**Caenorhabditis elegans WBGene00011629**

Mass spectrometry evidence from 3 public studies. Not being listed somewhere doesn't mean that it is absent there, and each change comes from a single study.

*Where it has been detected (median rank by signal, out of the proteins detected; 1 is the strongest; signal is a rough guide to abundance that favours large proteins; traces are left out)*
* gravid adult: #1100 of 3400 (1 study)

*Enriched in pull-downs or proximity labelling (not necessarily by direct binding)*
* mitoUFD pull-down vs mitoGFP control pull-down — GFP-Trap pull-downs from mitochondrial fractions of Caenorhabditis elegans day 1 adults — 2.1× (n=4)
* TEBP-1::3xFLAG IP vs untagged N2 IP — anti-FLAG immunoprecipitates from extracts of young adult Caenorhabditis elegans — 2.1× (n=4, technical repeats)